Saccharomyces cerevisiae Adenylate cyclase (CYR1)

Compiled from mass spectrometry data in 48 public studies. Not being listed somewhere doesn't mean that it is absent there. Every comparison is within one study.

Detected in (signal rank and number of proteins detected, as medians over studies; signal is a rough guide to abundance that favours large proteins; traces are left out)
* cultured cells: no. 1600 of 3700 (36 studies, middle half 1200 to 2000)
* colonies: no. 1400 of 2500 (1 study)
* meiotic cells: no. 1500 of 2600 (1 study)

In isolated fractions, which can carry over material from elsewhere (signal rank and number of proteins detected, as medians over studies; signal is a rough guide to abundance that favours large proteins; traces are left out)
* cultured cells, carbonate-washed membranes: no. 440 of 2900 (1 study)
* cultured cells, crude membranes: no. 510 of 3500 (1 study)
* cultured cells, ER membranes, Rtn1 immunoisolation: no. 490 of 1600 (1 study)
* cultured cells, ER membranes, Elo3 immunoisolation: no. 580 of 2100 (1 study)
* cultured cells, chromatin: no. 1200 of 4600 (1 study)

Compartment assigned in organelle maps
* cytosol: yeast cells

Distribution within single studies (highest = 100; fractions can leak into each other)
* fractions of cultured cells: ER membranes, Rtn1 immunoisolation 100, carbonate-washed membranes 76, crude membranes 61, whole 44

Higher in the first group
* 37 °C vs 23 °C in wild type [mitochondria isolated from Saccharomyces cerevisiae YPH499 cells]: 1.5x (n=4)

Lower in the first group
* Zeocin vs untreated, in arp8 deletion cells [whole-cell extract of alpha-factor G1-arrested Saccharomyces cerevisiae cells]: 1.4x (n=3)
* Hsf1 depletion with Msn2/Msn4 deletion vs wild type, at 37 °C for 60 min [Saccharomyces cerevisiae cells]: 2.3x (n=3)

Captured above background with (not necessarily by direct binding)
* GFP-Sgt1 pull-down vs GFP alone, after heat shock at 42 °C for 30 min [anti-GFP pull-downs from Saccharomyces cerevisiae cells expressing GFP or GFP-Sgt1]: 3.4x (n=4)
* EWS::FLI1-expressing cells vs empty plasmid cells, anti-EWSR1 pull-down [anti-EWSR1 immunoprecipitates from Saccharomyces cerevisiae cells]: 2.1x (n=3)

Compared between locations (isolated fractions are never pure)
* Elo3-isolated ER membranes vs whole cell lysate [Saccharomyces cerevisiae cells expressing Elo3 bait grown in SCD complete medium]: 2.3x higher (n=3)
* Rtn1-isolated ER membranes vs whole cell lysate [Saccharomyces cerevisiae cells expressing Rtn1 bait grown in SCD complete medium]: 2.1x higher (n=3)

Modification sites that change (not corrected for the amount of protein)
* S114 phosphorylation (P08678): rapamycin for 1 h vs untreated, in npr1 deletion cells [Saccharomyces cerevisiae cells grown in synthetic dextrose complete medium]: 1.9x lower (n=3)
* S114 phosphorylation (P08678): nitrogen starvation vs exponential growth, wild type [Saccharomyces cerevisiae wild-type cells grown in synthetic dextrose complete medium]: 3.4x lower (n=6)
* S117 phosphorylation (P08678): nitrogen starvation vs exponential growth, wild type [Saccharomyces cerevisiae wild-type cells grown in synthetic dextrose complete medium]: 1.5x lower (n=6)
* S12 phosphorylation (P08678): rapamycin for 1 h vs untreated, in npr1 deletion cells [Saccharomyces cerevisiae cells grown in synthetic dextrose complete medium]: 1.6x higher (n=3)
* S1646 phosphorylation (P08678): heat shock vs exponential growth, both untreated [Saccharomyces cerevisiae cells grown in SD medium]: 7.7x lower (n=3)
* S168 phosphorylation (P08678): 8 days of starvation vs exponential growth, both untreated [Saccharomyces cerevisiae cells grown in SD medium]: quantified only in day 8 untreated (n=3)
* S168 phosphorylation (P08678): starvation vs exponential growth [Saccharomyces cerevisiae BY4741 cells]: 11x higher (n=2)
* S234 phosphorylation (P08678): 8 days of starvation vs exponential growth, both untreated [Saccharomyces cerevisiae cells grown in SD medium]: quantified only in day 8 untreated (n=3)
* S234 phosphorylation (P08678): heat shock vs exponential growth, both untreated [Saccharomyces cerevisiae cells grown in SD medium]: quantified only in heat shock untreated (n=3)
* S241 phosphorylation (P08678): PKA inhibitor vs untreated, in exponential growth [Saccharomyces cerevisiae cells grown in SD medium]: 3.3x lower (n=3)
* S241 phosphorylation (P08678): nitrogen starvation vs exponential growth, wild type [Saccharomyces cerevisiae wild-type cells grown in synthetic dextrose complete medium]: 2.5x lower (n=6)
* S241 phosphorylation (P08678): starvation vs exponential growth [Saccharomyces cerevisiae BY4741 cells]: 7.7x higher (n=2)
* S28 phosphorylation (P08678): rim15 deletion vs wild type, both treated with rapamycin for 1 h [Saccharomyces cerevisiae cells grown in synthetic dextrose complete medium]: 2.3x higher (n=3)
* S28 phosphorylation (P08678): 8 days of starvation vs exponential growth, both untreated [Saccharomyces cerevisiae cells grown in SD medium]: 2.2x lower (n=3)
* S281 phosphorylation (P08678): rapamycin for 1 h vs untreated, in npr1 deletion cells [Saccharomyces cerevisiae cells grown in synthetic dextrose complete medium]: 2x lower (n=3)
* S379 phosphorylation (P08678): starvation vs exponential growth [Saccharomyces cerevisiae BY4741 cells]: 11x higher (n=2)
* S420 phosphorylation (P08678): heat shock vs exponential growth, both untreated [Saccharomyces cerevisiae cells grown in SD medium]: quantified only in exponential untreated (n=3)
* S497 phosphorylation (P08678): rapamycin for 1 h vs untreated, in npr1 deletion cells [Saccharomyces cerevisiae cells grown in synthetic dextrose complete medium]: 1.6x higher (n=3)
* S497 phosphorylation (P08678): heat shock vs exponential growth, both untreated [Saccharomyces cerevisiae cells grown in SD medium]: 4.4x higher (n=3)
* S497 phosphorylation (P08678): starvation vs exponential growth [Saccharomyces cerevisiae BY4741 cells]: 3.3x lower (n=2)
* S527 phosphorylation (P08678): starvation vs exponential growth [Saccharomyces cerevisiae BY4741 cells]: 5.8x higher (n=2)
* S540 phosphorylation (P08678): 8 days of starvation vs exponential growth, both untreated [Saccharomyces cerevisiae cells grown in SD medium]: 20x higher (n=3)
* S540 phosphorylation (P08678): heat shock vs exponential growth, both untreated [Saccharomyces cerevisiae cells grown in SD medium]: 7.7x higher (n=3)
* S554 phosphorylation (P08678): nitrogen starvation vs exponential growth, wild type [Saccharomyces cerevisiae wild-type cells grown in synthetic dextrose complete medium]: 2.2x lower (n=6)
* S559 phosphorylation (P08678): 8 days of starvation vs exponential growth, both untreated [Saccharomyces cerevisiae cells grown in SD medium]: 2.2x lower (n=3)
* S562 phosphorylation (P08678): PKA inhibitor vs untreated, in exponential growth [Saccharomyces cerevisiae cells grown in SD medium]: 2.7x higher (n=3)
* S562 phosphorylation (P08678): 8 days of starvation vs exponential growth, both untreated [Saccharomyces cerevisiae cells grown in SD medium]: 13x higher (n=3)
* S562 phosphorylation (P08678): heat shock vs exponential growth, both untreated [Saccharomyces cerevisiae cells grown in SD medium]: 5x higher (n=3)
* S562 phosphorylation (P08678): starvation vs exponential growth [Saccharomyces cerevisiae BY4741 cells]: 2x lower (n=2)
* S60 phosphorylation (P08678): rapamycin for 1 h vs untreated, in npr1 deletion cells [Saccharomyces cerevisiae cells grown in synthetic dextrose complete medium]: 2.1x lower (n=3)
* S60 phosphorylation (P08678): 8 days of starvation vs exponential growth, both untreated [Saccharomyces cerevisiae cells grown in SD medium]: quantified only in day 8 untreated (n=3)
* S60 phosphorylation (P08678): heat shock vs exponential growth, both untreated [Saccharomyces cerevisiae cells grown in SD medium]: quantified only in heat shock untreated (n=3)
* S63 phosphorylation (P08678): heat shock vs exponential growth, both untreated [Saccharomyces cerevisiae cells grown in SD medium]: quantified only in heat shock untreated (n=3)
* S66 phosphorylation (P08678): rapamycin for 1 h vs untreated, in npr1 deletion cells [Saccharomyces cerevisiae cells grown in synthetic dextrose complete medium]: 2.2x higher (n=3)
* S66 phosphorylation (P08678): nitrogen starvation vs exponential growth, wild type [Saccharomyces cerevisiae wild-type cells grown in synthetic dextrose complete medium]: 1.6x lower (n=6)
* S88 phosphorylation (P08678): nitrogen starvation vs exponential growth, wild type [Saccharomyces cerevisiae wild-type cells grown in synthetic dextrose complete medium]: 1.6x higher (n=6)
* T371 phosphorylation (P08678): starvation vs exponential growth [Saccharomyces cerevisiae BY4741 cells]: 3.5x higher (n=2)
* T389 phosphorylation (P08678): rapamycin for 1 h vs untreated, in npr1 deletion cells [Saccharomyces cerevisiae cells grown in synthetic dextrose complete medium]: 2x higher (n=3)
* T389 phosphorylation (P08678): 8 days of starvation vs exponential growth, both untreated [Saccharomyces cerevisiae cells grown in SD medium]: 2.7x higher (n=3)
* T470 phosphorylation (P08678): rapamycin for 1 h vs untreated, in npr1 deletion cells [Saccharomyces cerevisiae cells grown in synthetic dextrose complete medium]: 1.6x higher (n=3)
* T617 phosphorylation (P08678): heat shock vs exponential growth, both untreated [Saccharomyces cerevisiae cells grown in SD medium]: quantified only in heat shock untreated (n=3)
* T617 phosphorylation (P08678): nitrogen starvation vs exponential growth, wild type [Saccharomyces cerevisiae wild-type cells grown in synthetic dextrose complete medium]: 2.9x higher (n=6)
* T617 phosphorylation (P08678): starvation vs exponential growth [Saccharomyces cerevisiae BY4741 cells]: 2.2x higher (n=2)